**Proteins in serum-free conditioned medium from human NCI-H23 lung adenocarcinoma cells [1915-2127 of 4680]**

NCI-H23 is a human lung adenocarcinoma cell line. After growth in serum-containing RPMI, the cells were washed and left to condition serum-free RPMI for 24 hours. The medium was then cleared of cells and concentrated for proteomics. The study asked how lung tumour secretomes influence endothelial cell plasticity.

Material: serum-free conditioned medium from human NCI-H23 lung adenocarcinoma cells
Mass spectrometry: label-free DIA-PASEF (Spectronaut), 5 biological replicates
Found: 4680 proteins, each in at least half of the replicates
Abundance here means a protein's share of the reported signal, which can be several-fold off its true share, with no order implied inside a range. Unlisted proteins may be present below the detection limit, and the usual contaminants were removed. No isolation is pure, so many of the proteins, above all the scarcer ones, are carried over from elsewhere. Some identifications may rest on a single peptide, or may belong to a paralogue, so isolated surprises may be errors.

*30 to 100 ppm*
gene	protein name	annotated in
AAR2	Protein AAR2 homolog	
ACADM	Medium-chain specific acyl-CoA dehydrogenase, mitochondrial	mitochondrion
AGA	N(4)-(beta-N-acetylglucosaminyl)-L-asparaginase	lysosome
AKR1C2	Aldo-keto reductase family 1 member C2	cytoplasm and cytosol
AP1S1	AP-1 complex subunit sigma-1A	Golgi and cytoplasmic vesicle membrane
AREG	Amphiregulin	membrane
ARF4	ADP-ribosylation factor 4	Golgi and membrane
ARF6	ADP-ribosylation factor 6	cytoplasm and cytosol
ARHGAP17	Rho GTPase-activating protein 17	membrane and cytoplasm
ASS1	Argininosuccinate synthase	cytoplasm and cytosol
ATG16L1	Autophagy-related protein 16-1	cytoplasm and preautophagosomal structure membrane
BAG6	Large proline-rich protein BAG6	cytoplasm and cytosol
BCAS2	Pre-mRNA-splicing factor SPF27	nucleus and nucleolus
C1orf122	Uncharacterized protein C1orf122	
CAB39	Calcium-binding protein 39	cytoplasm
CBL	E3 ubiquitin-protein ligase CBL	cytoplasm and cell membrane
CCAR2	Cell cycle and apoptosis regulator protein 2	nucleus and cytoplasm
CCNB1	G2/mitotic-specific cyclin-B1	cytoplasm and nucleus
CD320	CD320 antigen	cell membrane
CD63	CD63 antigen	cell membrane and lysosome
CGB1/CGB3/CGB7/…	Choriogonadotropin subunit beta variant 1	secreted
CHD4	Chromodomain-helicase-DNA-binding protein 4	nucleus and cytoplasm
CHMP2B	Charged multivesicular body protein 2b	cytoplasm and cytosol
CHST11	Carbohydrate sulfotransferase 11	Golgi
CHST15	Carbohydrate sulfotransferase 15	Golgi
CIAO2B	Cytosolic iron-sulfur assembly component 2B	nucleus and cytoplasm
CNOT3	CCR4-NOT transcription complex subunit 3	cytoplasm and nucleus
CNP	2',3'-cyclic-nucleotide 3'-phosphodiesterase	membrane and melanosome
COL10A1	Collagen alpha-1(X) chain	secreted and extracellular space
COL6A3	Collagen alpha-3(VI) chain	secreted and extracellular space
COPG2	Coatomer subunit gamma-2	cytoplasm and cytosol
COPS6	COP9 signalosome complex subunit 6	nucleus and cytoplasm
COPS7B	COP9 signalosome complex subunit 7b	cytoplasm and nucleus
CRTAP	Cartilage-associated protein	secreted and extracellular space
CRYZL1	Quinone oxidoreductase-like protein 1	early endosome
CSK	Tyrosine-protein kinase CSK	cytoplasm and cell membrane
CTNNB1	Catenin beta-1	cytoplasm and nucleus
CTNNBL1	Beta-catenin-like protein 1	nucleus and cytoplasm
CUL4A	Cullin-4A	
CWC27	Spliceosome-associated protein CWC27 homolog	nucleus
CYB5A	Cytochrome b5	endoplasmic reticulum and microsome membrane
DCUN1D1	DCN1-like protein 1	nucleus and cytoplasm
DCXR	L-xylulose reductase	membrane
DDX27	Probable ATP-dependent RNA helicase DDX27	nucleus and nucleolus
DPP7	Dipeptidyl peptidase 2	lysosome and cytoplasmic vesicle
DPYSL3	Dihydropyrimidinase-related protein 3	cytoplasm and cell projection
DUSP12	Dual specificity protein phosphatase 12	nucleus and cytoplasm
ECSCR	Endothelial cell-specific chemotaxis regulator	cell membrane and cytoplasm
ENOSF1	Mitochondrial enolase superfamily member 1	mitochondrion
EPGN	Epigen	membrane and secreted
ERC1	ELKS/Rab6-interacting/CAST family member 1	cytoplasm and cytoskeleton
ERVMER34-1	Endogenous retroviral envelope protein HEMO	cell membrane and secreted
ETFA	Electron transfer flavoprotein subunit alpha, mitochondrial	mitochondrion
EXOSC4	Exosome complex component RRP41	cytoplasm and nucleus
EXT2	Exostosin-2	Golgi and endoplasmic reticulum
FABP1	Fatty acid-binding protein, liver	cytoplasm
FAF1	FAS-associated factor 1	nucleus
FAM98A	Protein FAM98A	
FBXO2	F-box only protein 2	cytoplasm and microsome membrane
FDXR	NADPH:adrenodoxin oxidoreductase, mitochondrial	mitochondrion
FIS1	Mitochondrial fission 1 protein	mitochondrion and peroxisome
FN3KRP	Ketosamine-3-kinase	
FUBP3	Far upstream element-binding protein 3	nucleus
FXR1	RNA-binding protein FXR1	cytoplasm and cytoplasmic ribonucleoprotein granule
GALE	UDP-glucose 4-epimerase	
GALK1	Galactokinase	
GCHFR	GTP cyclohydrolase 1 feedback regulatory protein	nucleus and cytoplasm
GINS1	DNA replication complex GINS protein PSF1	nucleus and chromosome
GNA11	Guanine nucleotide-binding protein subunit alpha-11	cell membrane and cytoplasm
GNPDA2	Glucosamine-6-phosphate deaminase 2	cytoplasm
GSTK1	Glutathione S-transferase kappa 1	peroxisome
GTF2I	General transcription factor II-I	cytoplasm and nucleus
H1-10	Histone H1.10	nucleus and chromosome
HDDC2	5'-deoxynucleotidase HDDC2	
HNRNPA0	Heterogeneous nuclear ribonucleoprotein A0	nucleus
HSPA14	Heat shock 70 kDa protein 14	cytoplasm and cytosol
HYI	Putative hydroxypyruvate isomerase	
IDE	Insulin-degrading enzyme	cytoplasm and cytosol
IFT27	Intraflagellar transport protein 27 homolog	cell projection and cilium
IL1RAP	Interleukin-1 receptor accessory protein	cell membrane and secreted
INPPL1	Phosphatidylinositol 3,4,5-trisphosphate 5-phosphatase 2	cytoplasm and cytosol
IRS1	Insulin receptor substrate 1	cytoplasm and nucleus
KLC1	Kinesin light chain 1	cell projection and growth cone
KMT2A	Histone-lysine N-methyltransferase 2A	nucleus
LAMB2	Laminin subunit beta-2	secreted and extracellular space
LEMD2	LEM domain-containing protein 2	nucleus and cytoplasm
LGALSL	Galectin-related protein	
LIF	Leukemia inhibitory factor	secreted
LRP6	Low-density lipoprotein receptor-related protein 6	cell membrane and endoplasmic reticulum
LRPAP1	Alpha-2-macroglobulin receptor-associated protein	rough endoplasmic reticulum lumen and endoplasmic reticulum
M6PR	Cation-dependent mannose-6-phosphate receptor	lysosome
MACROD1	ADP-ribose glycohydrolase MACROD1	nucleus
MAP7D1	MAP7 domain-containing protein 1	cytoplasm and cytoskeleton
MAPK3	Mitogen-activated protein kinase 3	cytoplasm and nucleus
MEPCE	7SK snRNA methylphosphate capping enzyme	nucleus
MINDY3	Ubiquitin carboxyl-terminal hydrolase MINDY-3	nucleus
MME	Neprilysin	cell membrane
MOCS2	Molybdopterin synthase sulfur carrier subunit	cytoplasm and cytosol
MTA2	Metastasis-associated protein MTA2	nucleus
MTHFD1L	Monofunctional C1-tetrahydrofolate synthase, mitochondrial	mitochondrion
MVD	Diphosphomevalonate decarboxylase	cytoplasm
MYEF2	Myelin expression factor 2	nucleus
NAA50	N-alpha-acetyltransferase 50	cytoplasm and nucleus
NAPG	Gamma-soluble NSF attachment protein	membrane and Golgi
NBDY	Negative regulator of P-body association	cytoplasm and p-body
NCAPH	Condensin complex subunit 2	nucleus and cytoplasm
NCKAP1	Nck-associated protein 1	cell membrane and cell projection
NCOA5	Nuclear receptor coactivator 5	nucleus
NCSTN	Nicastrin	membrane and cytoplasmic vesicle membrane
NDRG3	Protein NDRG3	
NDUFAB1	Acyl carrier protein, mitochondrial	mitochondrion
NELFA	Negative elongation factor A	nucleus
NIPSNAP1	Protein NipSnap homolog 1	mitochondrion
NOP10	H/ACA ribonucleoprotein complex subunit 3	nucleus and nucleolus
NOP14	Nucleolar protein 14	nucleus and nucleolus
NOP56	Nucleolar protein 56	nucleus and nucleolus
NOTCH3	Neurogenic locus notch homolog protein 3	cell membrane and nucleus
NPW	Neuropeptide W	secreted
NPY	Pro-neuropeptide Y	secreted and cytoplasmic vesicle
NRP1	Neuropilin-1	secreted and mitochondrion
NUP214	Nuclear pore complex protein Nup214	nucleus and nuclear pore complex
OAF	Out at first protein homolog	
OGFOD1	Prolyl 3-hydroxylase OGFOD1	cytoplasm and nucleus
OSMR	Oncostatin-M-specific receptor subunit beta	membrane
OTUD6B	Deubiquitinase OTUD6B	
PABPN1	Polyadenylate-binding protein 2	nucleus and cytoplasm
PDRG1	p53 and DNA damage-regulated protein 1	cytoplasm
PDXK	Pyridoxal kinase	cytoplasm and cytosol
PDXP	Chronophin	cytoplasm and cytosol
PELP1	Proline-, glutamic acid- and leucine-rich protein 1	nucleus and nucleolus
PGAM5	Serine/threonine-protein phosphatase PGAM5, mitochondrial	mitochondrion
PGRMC1	Membrane-associated progesterone receptor component 1	microsome membrane and smooth endoplasmic reticulum membrane
PIH1D1	PIH1 domain-containing protein 1	nucleus
PIR	Pirin	nucleus and cytoplasm
PITRM1	Presequence protease, mitochondrial	mitochondrion
PLAUR	Urokinase plasminogen activator surface receptor	cell membrane and cell projection
PLK1	Serine/threonine-protein kinase PLK1	nucleus and chromosome
PLOD2	Procollagen-lysine,2-oxoglutarate 5-dioxygenase 2	rough endoplasmic reticulum membrane
PODXL	Podocalyxin	apical cell membrane and cell projection
POLD2	DNA polymerase delta subunit 2	nucleus
POLR2A	DNA-directed RNA polymerase II subunit RPB1	nucleus and cytoplasm
POLR2E	DNA-directed RNA polymerases I, II, and III subunit RPABC1	nucleus and nucleolus
POLR2H	DNA-directed RNA polymerases I, II, and III subunit RPABC3	nucleus and nucleolus
POMP	Proteasome maturation protein	cytoplasm and cytosol
POP7	Ribonuclease P protein subunit p20	nucleus and nucleolus
POSTN	Periostin	Golgi and secreted
PPID	Peptidyl-prolyl cis-trans isomerase D	cytoplasm and nucleus
PPIL3	Peptidyl-prolyl cis-trans isomerase-like 3	
PRPF3	U4/U6 small nuclear ribonucleoprotein Prp3	nucleus
PRRC1	Protein PRRC1	Golgi and cytoplasm
PSIP1	PC4 and SFRS1-interacting protein	nucleus
PSME4	Proteasome activator complex subunit 4	cytoplasm and cytosol
PSMG3	Proteasome assembly chaperone 3	
PTPN13	Tyrosine-protein phosphatase non-receptor type 13	cytoplasm and cytoskeleton
PTPRG	Receptor-type tyrosine-protein phosphatase gamma	membrane
PYCR2	Pyrroline-5-carboxylate reductase 2	cytoplasm and mitochondrion
QPRT	Nicotinate-nucleotide pyrophosphorylase [carboxylating]	
RAB13	Ras-related protein Rab-13	cell membrane and cytoplasmic vesicle membrane
RAB21	Ras-related protein Rab-21	endoplasmic reticulum and Golgi
RACGAP1	Rac GTPase-activating protein 1	nucleus and cytoplasm
RBKS	Ribokinase	cytoplasm and nucleus
RCOR1	REST corepressor 1	nucleus
RELA	Transcription factor p65	nucleus and cytoplasm
RNASET2	Ribonuclease T2	secreted and lysosome
RPL28	Large ribosomal subunit protein eL28	cytoplasm
RPL32	Large ribosomal subunit protein eL32	cytoplasm
RPL36AL	Ribosomal protein eL42-like	cytoplasm
RPUSD2	Pseudouridylate synthase RPUSD2	
RRM1	Ribonucleoside-diphosphate reductase large subunit	cytoplasm
SAP30BP	SAP30-binding protein	nucleus
SEC14L2	SEC14-like protein 2	cytoplasm and nucleus
SEC23IP	SEC23-interacting protein	cytoplasmic vesicle and copii-coated vesicle membrane
SEPTIN10	Septin-10	cytoplasm and cytoskeleton
SHMT1	Serine hydroxymethyltransferase, cytosolic	cytoplasm
SHPK	Sedoheptulokinase	cytoplasm
SIRT5	NAD-dependent protein deacylase sirtuin-5, mitochondrial	mitochondrion and cytoplasm
SLC25A5	ADP/ATP translocase 2	mitochondrion and membrane
SLK	STE20-like serine/threonine-protein kinase	cytoplasm
SMARCA5	SWI/SNF-related matrix-associated actin-dependent regulator of chromatin subfamily A member 5	nucleus and chromosome
SNCA	Alpha-synuclein	cytoplasm and membrane
SNX1	Sorting nexin-1	endosome membrane and Golgi
SPDL1	Protein Spindly	cytoplasm and cytoskeleton
SRP72	Signal recognition particle subunit SRP72	cytoplasm and endoplasmic reticulum
SRPX	Sushi repeat-containing protein SRPX	cell surface
SRSF5	Serine/arginine-rich splicing factor 5	nucleus
SRXN1	Sulfiredoxin-1	cytoplasm
STAM	Signal transducing adapter molecule 1	cytoplasm and early endosome membrane
STAM2	Signal transducing adapter molecule 2	cytoplasm and early endosome membrane
STK4	Serine/threonine-protein kinase 4	cytoplasm and nucleus
STRBP	Spermatid perinuclear RNA-binding protein	cytoplasm
STX4	Syntaxin-4	cell membrane and cell projection
TACC3	Transforming acidic coiled-coil-containing protein 3	cytoplasm and cytoskeleton
TBCC	Tubulin-specific chaperone C	cytoplasm
TGOLN2	Trans-Golgi network integral membrane protein 2	cell membrane and Golgi
TMEM237	Transmembrane protein 237	membrane and cell projection
TNFRSF10D	Tumor necrosis factor receptor superfamily member 10D	membrane
TOM1	Target of Myb1 membrane trafficking protein	cytoplasm and endosome membrane
TRNT1	CCA tRNA nucleotidyltransferase 1, mitochondrial	mitochondrion and cytoplasm
TSR1	Pre-rRNA-processing protein TSR1 homolog	nucleus and nucleolus
TWF2	Twinfilin-2	cytoplasm and cytoskeleton
UBE2B	Ubiquitin-conjugating enzyme E2 B	cell membrane and nucleus
UBE4B	Ubiquitin conjugation factor E4 B	cytoplasm and nucleus
UBL4A	Ubiquitin-like protein 4A	cytoplasm and cytosol
UBTF	Nucleolar transcription factor 1	nucleus and nucleolus
UMPS	Uridine 5'-monophosphate synthase	
USO1	General vesicular transport factor p115	cytoplasm and cytosol
VAMP7	Vesicle-associated membrane protein 7	cytoplasmic vesicle and secretory vesicle membrane
WDHD1	WD repeat and HMG-box DNA-binding protein 1	nucleus and nucleoplasm
WDR70	WD repeat-containing protein 70	
WDR89	WD repeat-containing protein 89	
WFS1	Wolframin	endoplasmic reticulum and cytoplasmic vesicle
XRN2	5'-3' exoribonuclease 2	nucleus and nucleolus
YTHDF3	YTH domain-containing family protein 3	cytoplasm and cytosol